Transketolase (tktA) in Pseudomonas putida [Q88D62]

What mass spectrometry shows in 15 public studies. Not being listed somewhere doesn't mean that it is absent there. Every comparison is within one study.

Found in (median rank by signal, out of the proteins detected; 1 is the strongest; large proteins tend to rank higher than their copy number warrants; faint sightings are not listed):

* cultured cells — no. 150 of 2000 (14 studies, middle half 140 to 180)

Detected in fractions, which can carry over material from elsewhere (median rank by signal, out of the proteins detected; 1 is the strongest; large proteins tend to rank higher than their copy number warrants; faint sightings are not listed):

* cultured cells, membranes — no. 150 of 2400 (1 study)

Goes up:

* 2-aminoethylphosphonate as sole phosphorus source vs low phosphate, in membrane-enriched fraction of cultured Pseudomonas putida BIRD-1 ΔaepXVW mutant cells: 2.5-fold (n=3)